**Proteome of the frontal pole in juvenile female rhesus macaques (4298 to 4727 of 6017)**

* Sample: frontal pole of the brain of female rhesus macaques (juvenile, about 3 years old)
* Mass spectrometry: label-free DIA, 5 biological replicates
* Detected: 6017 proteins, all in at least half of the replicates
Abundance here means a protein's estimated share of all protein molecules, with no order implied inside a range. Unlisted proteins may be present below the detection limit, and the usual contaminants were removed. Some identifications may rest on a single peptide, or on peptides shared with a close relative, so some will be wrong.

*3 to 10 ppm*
gene_or_accession,accession,name
A0A1D5Q120,A0A1D5Q120,
A0A1D5Q4K0,A0A1D5Q4K0,
A0A1D5Q5U3,A0A1D5Q5U3,
A0A1D5Q647,A0A1D5Q647,
A0A1D5Q6Q7,A0A1D5Q6Q7,
A0A1D5Q730,A0A1D5Q730,
A0A1D5Q7L2,A0A1D5Q7L2,
A0A1D5Q7P0,A0A1D5Q7P0,
A0A1D5Q7S9,A0A1D5Q7S9,
A0A1D5Q826,A0A1D5Q826,
A0A1D5QA12,A0A1D5QA12,
A0A1D5QAC7,A0A1D5QAC7,
A0A1D5QB90,A0A1D5QB90,
A0A1D5QBC4,A0A1D5QBC4,RNA-binding protein 3
A0A1D5QCL9,A0A1D5QCL9,
A0A1D5QDA6,A0A1D5QDA6,
A0A1D5QGK1,A0A1D5QGK1,
A0A1D5QHL7,A0A1D5QHL7,
A0A1D5QIR6,A0A1D5QIR6,
A0A1D5QIT0,A0A1D5QIT0,
A0A1D5QJ12,A0A1D5QJ12,
A0A1D5QJL0,A0A1D5QJL0,
A0A1D5QLR6,A0A1D5QLR6,
A0A1D5QM15,A0A1D5QM15,
A0A1D5QMC0,A0A1D5QMC0,
A0A1D5QN08,A0A1D5QN08,
A0A1D5QPQ8,A0A1D5QPQ8,
A0A1D5QPV5,A0A1D5QPV5,
A0A1D5QQ67,A0A1D5QQ67,
A0A1D5QR60,A0A1D5QR60,
A0A1D5QR76,A0A1D5QR76,
A0A1D5QTB6,A0A1D5QTB6,
A0A1D5QTZ1,A0A1D5QTZ1,
A0A1D5QWJ3,A0A1D5QWJ3,
A0A1D5QXS6,A0A1D5QXS6,
A0A1D5QZ30,A0A1D5QZ30,
A0A1D5QZJ3,A0A1D5QZJ3,
A0A1D5R1Y1,A0A1D5R1Y1,
A0A1D5R240,A0A1D5R240,
A0A1D5R428,A0A1D5R428,
A0A1D5R4U3,A0A1D5R4U3,
A0A1D5R5K7,A0A1D5R5K7,
A0A1D5R668,A0A1D5R668,
A0A1D5R6V8,A0A1D5R6V8,
A0A1D5RAM8,A0A1D5RAM8,
A0A1D5RCP6,A0A1D5RCP6,
A0A1D5RE61,A0A1D5RE61,
A0A3B0ISZ0,A0A3B0ISZ0,
AARS2,A0A1D5R8S5,Alanine--tRNA ligase
AASS,H9FNH6,"Alpha-aminoadipic semialdehyde synthase, mitochondrial"
ABCB4,F7H5V2,ATP binding cassette subfamily B member 4
ABHD15,F7CMR1,Protein ABHD15
ABHD17B,F7A7W3,Alpha/beta hydrolase domain-containing protein 17B
ABTB3,F6RN43,Ankyrin repeat- and BTB/POZ domain-containing protein 3
ACE,A0A1D5R9B8,Angiotensin-converting enzyme
ACVR1B,H9FCI5,Activin receptor type-1B
ADAM9,F6SG12,ADAM metallopeptidase domain 9
ADCY8,A0A1D5Q874,Adenylate cyclase type 8
ADCY9,A0A1D5QCT5,Adenylate cyclase type 9
ADGRA1,F6VV76,Adhesion G protein-coupled receptor A1
ADPGK,H9FCA4,ADP-dependent glucokinase
AFAP1,A0A1D5QGJ2,Actin filament-associated protein 1
AGPS,F6TGL3,Alkylglycerone-phosphate synthase
AJAP1,F7ERB1,Adherens junction-associated protein 1
ALDH1L2,F6W9P8,10-formyltetrahydrofolate dehydrogenase
ALG5,A0A1D5RAZ9,Dolichyl-phosphate beta-glucosyltransferase
AMIGO1,F6VL60,Amphoterin-induced protein 1
AMN1,A0A1D5QYL8,Protein AMN1 homolog
ANKH,F6T3T0,ANKH inorganic pyrophosphate transport regulator
ANKLE2,H9FRR9,Ankyrin repeat and LEM domain-containing protein 2
ANTXR1,F7A521,Anthrax toxin receptor 1
APIP,F7HS49,Methylthioribulose-1-phosphate dehydratase
ARFGAP3,A0A1D5RA25,ADP-ribosylation factor GTPase-activating protein 3
ARHGEF9,A0A1D5Q059,Rho guanine nucleotide exchange factor 9
ARL5A,H9YX71,ADP ribosylation factor like GTPase 5A
ATXN2,A0A1D5QAR8,Ataxin 2
ATXN3,A0A1D5QJ89,ubiquitinyl hydrolase 1
AURKAIP1,F7CEJ5,Small ribosomal subunit protein mS38
C8H8orf82,F6XB79,Chromosome 8 C8orf82 homolog
C9orf172,H9FEF2,Uncharacterized protein C9orf172
CABLES1,F7BXN6,Cdk5 and Abl enzyme substrate 1
CACNB2,A0A1D5R992,Voltage-dependent L-type calcium channel subunit beta-2
CAPS,F7HI93,Calcyphosin
CCAR1,F6TNW6,Cell division cycle and apoptosis regulator protein 1
CDK16,A0A1D5RCY0,cyclin-dependent kinase
CDKN1B,A0A1D5RC88,Cyclin-dependent kinase inhibitor 1B
CERT1,F6PRD1,Ceramide transfer protein
CFAP36,F7DKE0,Cilia- and flagella-associated protein 36
CFAP410,F6X3Q2,Cilia- and flagella-associated protein 410
CFD,F6YBP7,Complement factor D
CHN1,F7ESU8,Chimaerin
CLCN6,A0A1D5R908,Chloride channel protein
CNNM2,F6RSX4,Metal transporter
CNNM3,F7HCJ3,Metal transporter
CNOT10,I0FLB2,CCR4-NOT transcription complex subunit 10
CNOT3,F6Y3K8,CCR4-NOT transcription complex subunit 3
COMMD6,F7GXX0,COMM domain-containing protein 6
COMMD7,F7BFG0,COMM domain containing 7
COMMD9,A0A1D5QYI2,COMM domain containing 9
COPE,A0A1D5QQ24,Coatomer subunit epsilon
COQ4,H9Z9L5,"Ubiquinone biosynthesis protein COQ4 homolog, mitochondrial"
COQ9,H9F383,Ubiquinone biosynthesis protein
COX16,A0A1D5R1G0,"Cytochrome c oxidase assembly protein COX16 homolog, mitochondrial"
CP,F7GFB4,Ceruloplasmin
CPD,A0A1D5QF46,Carboxypeptidase D
CPNE9,I2CTX2,Copine-9
CRACR2B,A0A1D5QHB1,Calcium release activated channel regulator 2B
CSTF2,A0A1D5QYY1,Cleavage stimulation factor subunit 2
CYTH2,F7GGR0,Cytohesin-2
DCAF11,F7FN14,DDB1- and CUL4-associated factor 11
DCUN1D3,F7AJ02,DCN1-like protein
DGKQ,F7HE38,Diacylglycerol kinase
DHTKD1,H9F6N8,2-oxoadipate dehydrogenase complex component E1
DNAAF10,H9EU79,Dynein axonemal assembly factor 10
DNPH1,F6RYK5,2'-deoxynucleoside 5'-phosphate N-hydrolase 1
DPP8,F6QBS0,dipeptidyl-peptidase IV
DTYMK,F7H337,Thymidylate kinase
DYRK1A,F7FBT7,Dual specificity tyrosine-phosphorylation-regulated kinase 1A
ECHDC1,F7GUC9,Ethylmalonyl-CoA decarboxylase
ECSIT,F7BSY7,"Evolutionarily conserved signaling intermediate in Toll pathway, mitochondrial"
EDIL3,A0A1D5RFH0,EGF-like repeat and discoidin I-like domain-containing protein 3
EFEMP1,G7NA36,EGF-containing fibulin-like extracellular matrix protein 1
EFHA2,H9F5S0,EF-hand domain-containing family member A2
EFTUD2,G7NIZ0,116 kDa U5 small nuclear ribonucleoprotein component
EGK_00358,G7MHG4,Leucine zipper protein 1
EGK_02462,G7N4Z1,Endoplasmic reticulum-Golgi intermediate compartment protein
EGK_02467,G7N4Z5,Ubiquinol-cytochrome c chaperone domain-containing protein
EGK_02484,G7N508,E3 ubiquitin-protein ligase
EGK_02716,G7N332,5'-3' exoribonuclease
EGK_02946,G7N3M0,Oxysterol-binding protein
EGK_03232,G7N5I7,Voltage-dependent L-type calcium channel subunit alpha
EGK_04022,G7N7W0,Selenocysteine-specific elongation factor
EGK_04237,G7N5R6,non-specific serine/threonine protein kinase
EGK_04325,G7N698,RILP-like protein 1
EGK_04700,G7N8P5,Protein FAM117B
EGK_04800,G7N8X7,E3 ubiquitin-protein ligase RNF25
EGK_05339,G7NA34,"Polyribonucleotide nucleotidyltransferase 1, mitochondrial"
EGK_05659,G7NAW0,E3 SUMO-protein ligase RanBP2
EGK_06115,G7NCU2,Neuroblast differentiation-associated protein AHNAK
EGK_06721,G7NEF7,Teneurin-4
EGK_06790,G7NBH9,DUF1907 domain-containing protein
EGK_08110,G7NID7,CTD nuclear envelope phosphatase 1
EGK_08235,G7NJ02,Transient receptor potential cation channel subfamily V member 2
EGK_08545,G7NHP0,TOM1-like protein 1
EGK_08760,G7NIT9,Amine oxidase
EGK_08937,G7NJE2,Sidekick cell adhesion molecule 2
EGK_10274,G7NMP3,Epidermal growth factor receptor substrate 15-like 1
EGK_10584,G7NNJ7,Small ribosomal subunit protein uS12m
EGK_11301,G7MKC1,N-alpha-acetyltransferase 50
EGK_11415,G7MKQ1,"Phosphatidate cytidylyltransferase, mitochondrial"
EGK_12044,G7MJM0,Ras GTPase-activating protein 2
EGK_12206,G7MK81,LIM zinc-binding domain-containing protein
EGK_12629,G7NQG0,Exportin-6
EGK_12658,G7NQI6,Aspartate beta-hydroxylase domain-containing protein 1
EGK_13528,G7MNU6,TSC22 domain family protein 4
EGK_14438,G7MQH9,"Phenylalanine--tRNA ligase, mitochondrial"
EGK_14526,G7MQV1,CARMIL-like protein
EGK_14672,G7MRF3,ATP-binding cassette sub-family F member 1
EGK_15853,G7MT85,receptor protein-tyrosine kinase
EGK_16133,G7MS26,ATP-binding cassette sub-family E member 1
EGK_17292,G7MW84,Zona occludens protein 1
EGK_17385,G7MWX2,"Complex I intermediate-associated protein 30, mitochondrial"
EGK_17440,G7MX69,Protein GOLM2
EGK_17669,G7MY64,Semaphorin-7A
EGK_18727,G7N0K7,Pericentriolar material 1 protein
EGK_20129,G7N1A2,arginyltransferase
EGK_21210,G8F1D5,SWI/SNF Subunit INI1 DNA binding domain-containing protein
EGLN1,I2CX88,hypoxia-inducible factor-proline dioxygenase
EIF2B2,F7HB02,Translation initiation factor eIF2B subunit beta
EIF2B5,A0A1D5RIQ2,Translation initiation factor eIF2B subunit epsilon
EML6,F6UZU8,EMAP like 6
ENPP4,F7GTS7,Bis(5'-adenosyl)-triphosphatase ENPP4
EPHB6,F7GJU4,Ephrin type-B receptor 6
EPHX4,F7GW92,BTB domain containing 8
ERG28,F7HFQ3,Ergosterol biosynthesis 28 homolog
ERLEC1,F6ZY27,Endoplasmic reticulum lectin
EXOG,F6ZPL3,"Nuclease EXOG, mitochondrial"
F6T624,F6T624,
F6VAJ2,F6VAJ2,
F6VB85,F6VB85,
F6VD19,F6VD19,
F6W422,F6W422,
F6WB73,F6WB73,
F6WK94,F6WK94,
F6XLN8,F6XLN8,
F6YJI3,F6YJI3,
F6YLF6,F6YLF6,
F6YRM1,F6YRM1,
F6ZGN9,F6ZGN9,
F6ZGS6,F6ZGS6,
F6ZWZ7,F6ZWZ7,
F7AHN7,F7AHN7,
F7AS65,F7AS65,
F7CMI5,F7CMI5,
F7CYX8,F7CYX8,
F7FXC0,F7FXC0,
F7GKC7,F7GKC7,
F7GRE8,F7GRE8,
F7GX71,F7GX71,
F7H0J5,F7H0J5,
F7H239,F7H239,
F7HET5,F7HET5,
F7HIR8,F7HIR8,
F7HM20,F7HM20,
F7HNR6,F7HNR6,
F7HQ21,F7HQ21,
F7HQ29,F7HQ29,
F7HQD3,F7HQD3,
F7HQM6,F7HQM6,
FASTKD2,F7F3Y0,FAST kinase domains 2
FASTKD5,F7GW50,FAST kinase domains 5
FBLL1,F7ED78,Fibrillarin like 1
FBXL15,F6VV87,F-box/LRR-repeat protein 15
FBXL20,F7HC13,F-box/LRR-repeat protein 2
FERRY3,F6WBF0,FERRY endosomal RAB5 effector complex subunit 3
FGD4,A0A1D5R445,"FYVE, RhoGEF and PH domain containing 4"
FNBP1L,F7C9G1,Protein Dr1
FNIP1,F7HR13,Rap guanine nucleotide exchange factor 6
FXR2,F6ZDG6,FMR1 autosomal homolog 2
G7N397,G7N397,
GABRB1,G7MSU9,Gamma-aminobutyric acid receptor subunit beta-1
GALNT2,A0A1D5RIQ7,Polypeptide N-acetylgalactosaminyltransferase
GALT,F7HA02,Galactose-1-phosphate uridylyltransferase
GATSL2,H9ZD32,Cytosolic arginine sensor for mTORC1 subunit 2
GFM2,A0A1D5RD26,"Ribosome-releasing factor 2, mitochondrial"
GID8,F6U494,GID complex subunit 8 homolog
GMPPA,A0A1D5QED6,Mannose-1-phosphate guanylyltransferase regulatory subunit alpha
GOLPH3,H9EPH9,Golgi phosphoprotein 3
GPR162,F7G1P0,G protein-coupled receptor 162
GRM1,I2CU04,Metabotropic glutamate receptor 1
H9ENV5,H9ENV5,
H9EVM0,H9EVM0,
H9FQ30,H9FQ30,
HAAO,G7N9Y6,"3-hydroxyanthranilate 3,4-dioxygenase"
HABP4,I2CUL7,Intracellular hyaluronan-binding protein 4
HBS1L,H9EV10,HBS1-like protein
HDAC5,A0A1D5RD12,Histone deacetylase
HDDC2,F6Q5W6,HD domain containing 2
HMGB3,F6TE46,High mobility group protein B3
I2CYW8,I2CYW8,
ICA1L,G7N8P6,Islet cell autoantigen 1 like
ICMT,F7H607,Protein-S-isoprenylcysteine O-methyltransferase
IGF2R,F6RDI1,Cation-independent mannose-6-phosphate receptor
IK,H9EPN6,IK cytokine
IMPDH1,A0A1D5Q0S0,Inosine-5'-monophosphate dehydrogenase
IRS2,F7DE94,Insulin receptor substrate 2
ISOC1,H9ESJ6,Isochorismatase domain-containing protein 1
ITGA1,F7GLS1,Integrin alpha-1
ITGB8,F7F3K9,Integrin beta
ITM2B,F7B0D0,Integral membrane protein 2
IVNS1ABP,A0A1D5QN28,Influenza virus NS1A binding protein
JAKMIP1,F6WUP0,Janus kinase and microtubule interacting protein 1
KBTBD3,F7GS68,Kelch repeat and BTB domain containing 3
KCMF1,H9FXB2,E3 ubiquitin-protein ligase KCMF1
KCTD4,F7F064,Potassium channel tetramerization domain containing 4
KIT,F6V858,Mast/stem cell growth factor receptor
LACTB2,G7MZI6,Endoribonuclease LACTB2
LAMTOR4,F7HJL8,Ragulator complex protein LAMTOR4
LCLAT1,F6QWR0,Lysocardiolipin acyltransferase 1
LIMK1,H9ESB9,LIM domain kinase 1
LOC712294,F6V4X1,E3 ubiquitin-protein ligase HERC2
LOC723314,H9H2P7,Uncharacterized protein
LPGAT1,F7D1M7,Lysophosphatidylglycerol acyltransferase 1
LRRFIP2,A0A1D5R5D4,Leucine-rich repeat flightless-interacting protein 2
LRRTM2,H9FSQ7,Leucine rich repeat transmembrane neuronal 2
LSM14B,F7CDK2,LSM family member 14B
LUM,F6PRP0,Lumican
MAP4K3,A0A1D5RJ28,Mitogen-activated protein kinase kinase kinase kinase
MB,F7ARV1,Myoglobin
MCF2L,A0A1D5R1Z2,Guanine nucleotide exchange factor DBS
MCTP1,F6PR89,Multiple C2 and transmembrane domain-containing protein 1
MEST,F6YTW0,Mesoderm specific transcript
MGST1,A0A1D5RL31,Microsomal glutathione S-transferase 1
MICU1,F7B795,"Calcium uptake protein 1, mitochondrial"
MLIP,A0A1D5Q2D3,Muscular LMNA interacting protein
MORN4,F7GDK5,MORN repeat-containing protein 4
MPP3,F6ZCE9,MAGUK p55 subfamily member 3
MRPL34,F6YJR8,Large ribosomal subunit protein bL34m
MRPL49,F6ZWE1,Large ribosomal subunit protein mL49
MRPL50,F7HT84,Large ribosomal subunit protein mL50
MRPS9,F7CGI1,Small ribosomal subunit protein uS9m
MRTFA,A0A1D5QRB2,Myocardin related transcription factor A
MTA2,F7EC89,Metastasis associated 1 family member 2
MTM1,F6Z4P3,Myotubularin
MTMR7,F6Q3V1,Myotubularin related protein 7
MVB12B,F6TFC5,Multivesicular body subunit 12B
MYO1C,H9Z082,Unconventional myosin-Ic
N4BP1,F6Y4N0,NEDD4-binding protein 1
NACC1,H9EU72,Nucleus accumbens associated 1
NDFIP2,F6QC75,NEDD4 family-interacting protein 2 isoform 1
NDUFAF7,F7GTQ9,Protein arginine methyltransferase NDUFAF7
NECAP2,F7G2X8,NECAP endocytosis associated 2
NECTIN2,A0A1D5R5U5,Nectin cell adhesion molecule 2
NEMF,F7ARM5,Ribosome quality control complex subunit NEMF
NIPSNAP3B,A0A1D5QMY7,Nipsnap homolog 3B
NLRC3,F6STG5,NLR family CARD domain containing 3
NME7,A0A1D5Q4C4,NME/NM23 family member 7
NMT2,F7HEZ3,Glycylpeptide N-tetradecanoyltransferase
NR2F1,F7HNJ5,Nuclear receptor subfamily 2 group F member 1
NRXN2,H9F9N4,Neurexin-2-beta isoform beta
NT5C3B,H9EV66,5'-nucleotidase
NTMT1,F7HMB4,N-terminal Xaa-Pro-Lys N-methyltransferase 1
NTNG1,A0A1D5QRK2,Netrin G1
NUBP2,A0A1D5RG49,"NUBP iron-sulfur cluster assembly factor 2, cytosolic"
NYAP2,A0A1D5QY88,Neuronal tyrosine-phosphorylated phosphoinositide-3-kinase adaptor 2
P2RX7,F6TSC2,P2X purinoceptor
PACS2,A0A1D5QNI8,Phosphofurin acidic cluster sorting protein 2
PCDH8,F7HA59,Protocadherin-8
PCSK2,A0A1D5QBH3,Neuroendocrine convertase 2
PDE1C,F7GS22,Phosphodiesterase
PIGS,F6V7D0,Phosphatidylinositol glycan anchor biosynthesis class S
PKIA,F6Y6J6,cAMP-dependent protein kinase inhibitor
PLEKHA2,G7MZ52,Pleckstrin homology domain containing A2
PLGRKT,F7HNT6,Plasminogen receptor with a C-terminal lysine
PLLP,A0A1D5QJ13,Plasmolipin
PLRG1,F6UZN9,Pleiotropic regulator 1
PLSCR4,F6WSR1,Phospholipid scramblase
PML,H9EYZ9,Protein PML
PNMA1,F7CEG4,PNMA family member 1
PNPLA6,H9FP31,lysophospholipase
PPFIA1,A0A1D5QRP1,PTPRF interacting protein alpha 1
PPM1G,A0A1D5QXU5,protein-serine/threonine phosphatase
PPM1L,F7EXU3,Protein phosphatase 1L
PPP4C,F6SRT0,Serine/threonine-protein phosphatase
PRPF40A,F7GA20,Pre-mRNA-processing factor 40 homolog A
PTDSS1,F7F1E2,Phosphatidylserine synthase
QNG1,F6WZW8,Queuosine 5'-phosphate N-glycosylase/hydrolase
RAB9A,F6Z6I1,small monomeric GTPase
RABL2B,A0A1D5R0Y0,"RAB, member of RAS onco family like 2B"
RAD50,A0A1D5QY99,DNA repair protein RAD50
RALGPS1,F6TUP7,Ras-specific guanine nucleotide-releasing factor RalGPS1
RANBP3,F7HI87,Ran-binding protein 3
RASGRF1,G7MYG6,Ras protein specific guanine nucleotide releasing factor 1
RBBP7,F7GGZ7,Histone-binding protein RBBP7 isoform 2
RBM22,A0A1D5RB86,Pre-mRNA-splicing factor RBM22
RDH5,A0A1D5RBW9,Biogenesis of lysosome-related organelles complex 1 subunit 1
RFTN2,H9FPY1,Raftlin-2
RGMA,A0A1D5R3Z5,Repulsive guidance molecule BMP co-receptor a
RGS14,F7G1B1,Regulator of G protein signaling 14
RMND5A,H9EQ69,RING-type E3 ubiquitin transferase
RNF214,G7NCA4,RING finger protein 214
RNLS,F7CTL2,"Renalase, FAD dependent amine oxidase"
RPIA,F7H8C8,Ribose-5-phosphate isomerase
RPS6KA3,A0A1D5QWW8,Ribosomal protein S6 kinase
RYR2,H9F9S2,Ryanodine receptor 2
SCARF2,H9G0X4,Kelch-like protein 22
SDC4,F7FE95,Syndecan
SEC11C,A0A1D5RIY6,Signal peptidase complex catalytic subunit SEC11
SEH1L,H9ESR2,Nucleoporin SEH1
SERAC1,G7MQ19,Protein SERAC1
SERPINC1,A0N066,Antithrombin-III
SERPING1,F7F4G6,Plasma protease C1 inhibitor
SGSM1,A0A1D5QPQ9,Small G protein signaling modulator 1
SH3BP1,F6QUV4,SH3 domain binding protein 1
SH3PXD2A,A0A1D5QSZ0,SH3 and PX domain-containing protein 2B
SLC12A6,F6TMR9,Solute carrier family 12 member 6
SLC17A5,G7MPQ9,Sialin
SLC35F6,F7AK24,Solute carrier family 35 member F6
SLC39A12,F6PK09,Zinc transporter ZIP12
SLC39A6,F6ZQI3,Zinc transporter ZIP6
SLC6A12,F7HP51,Transporter
SLMAP,A0A1D5QJW0,Sarcolemmal membrane-associated protein
SMC3,A0A1D5R8F6,Structural maintenance of chromosomes protein
SMYD5,F7FKQ3,Protein-lysine N-trimethyltransferase SMYD5
SNAP47,F7GP77,Synaptosomal-associated protein 47
SNTB1,F7H9E7,Beta-1-syntrophin
SNX11,F7BF03,Sorting nexin-11
SNX13,F6T563,Sorting nexin-13
SNX18,F7BS38,Sorting nexin 18
SORCS2,F6XCR7,VPS10 domain-containing receptor SorCS2
SPART,F6YG32,Spartin
SPAST,H9FYV4,Spastin
SPATA20,F7H9L9,Spermatogenesis-associated protein 20
SPOCK2,A0A1D5QIB9,Testican-2
SPON1,H9EU02,Spondin-1
SRP54,A0A1D5Q506,Signal recognition particle 54 kDa protein
SRRM1,A0A1D5R2S0,Serine and arginine repetitive matrix 1
STAM2,F7B1Q8,Signal transducing adaptor molecule 2
STARD3NL,F6U9R6,MLN64 N-terminal domain homolog
STAU2,F7E8M3,Double-stranded RNA-binding protein Staufen homolog 2
SULT1A3,F6WEW6,Sulfotransferase
SUPT6H,G7NGK3,Transcription elongation factor SPT6
SYNDIG1,F7C805,Synapse differentiation-inducing gene protein 1
SYVN1,F6ZQL6,E3 ubiquitin-protein ligase synoviolin
TACO1,F7GT53,Translational activator of cytochrome c oxidase 1
TBC1D15,A0A1D5QL52,TBC1 domain family member 15
TBC1D25,F7H892,TBC1 domain family member 25
TBK1,F7DBZ3,Serine/threonine-protein kinase TBK1
TCF25,H9FRJ4,Transcription factor 25
TCOF1,A0A1D5R7L3,Treacle ribosome biosis factor 1
TIMM17B,F6S5R4,Translocase of inner mitochondrial membrane 17B
TM7SF2,G7NCG0,Delta(14)-sterol reductase TM7SF2
TMEM143,A0A1D5R9V3,Transmembrane protein 143
TMLHE,G7NSZ0,"Trimethyllysine dioxygenase, mitochondrial"
TMOD3,F7C5M5,Tropomodulin-3
TMT1B,F6X6T3,Methyltransferase-like protein 7B
TNS3,A0A1D5R7H7,Tensin 3
TP53BP1,A0A1D5RCN7,TP53-binding protein 1
TPRKB,A0A1D5QZU1,EKC/KEOPS complex subunit TPRKB
TRHDE,F7G0I6,Thyrotropin-releasing hormone-degrading ectoenzyme
TRUB1,F7FWZ2,Pseudouridylate synthase TRUB1
TSSC4,F6Q7U7,U5 small nuclear ribonucleoprotein TSSC4
TTC15,H9F454,Trafficking protein particle complex subunit 12
TTLL12,F6W449,Tubulin tyrosine ligase like 12
TUB,F6V6K5,Tubby-like protein
TUBGCP3,H9ESZ9,Gamma-tubulin complex component 3
TYRO3,F6T717,Tyrosine-protein kinase receptor TYRO3
U2AF1,F7BT41,U2 small nuclear RNA auxiliary factor 1
U2SURP,F7H294,U2 snRNP-associated SURP motif-containing protein
UBA5,H9EVI8,Ubiquitin-like modifier-activating enzyme 5
UBE2H,G7MMC6,Ubiquitin-conjugating enzyme E2 H
UBE2Q2,H9FSU2,F-box only protein 22 isoform a
UBE2R2,H9FW97,E2 ubiquitin-conjugating enzyme
ULK3,A0A1D5Q7J4,Serine/threonine-protein kinase ULK3
USE1,F6PM29,Vesicle transport protein USE1
USP13,F7EMP5,Ubiquitin carboxyl-terminal hydrolase
USP32,G7NI01,Ubiquitin carboxyl-terminal hydrolase 32
UVRAG,F7HJI8,UV radiation resistance associated
VEZT,F6ZZZ2,Vezatin
VPS37C,F6V5N7,VPS37C subunit of ESCRT-I
VPS4B,A0A1D5RI68,vesicle-fusing ATPase
VWA5A,F6VIM6,von Willebrand factor A domain-containing protein 5A
WASF2,F7E520,Wiskott-Aldrich syndrome protein family member
WDR45,F7BK31,WD repeat domain phosphoinositide-interacting protein 4
ZC3H7B,F7C3P6,Zinc finger CCCH-type containing 7B
ZER1,G7NFR5,Protein zer-1 homolog
ZNF514,H9FYL6,Small ribosomal subunit protein uS5m
ZNRD2,F7GZ32,Sjoegren syndrome/scleroderma autoantigen 1
ZNRF2,F7E8G6,E3 ubiquitin-protein ligase ZNRF2
ZYG11B,G7MH10,Protein zyg-11 homolog B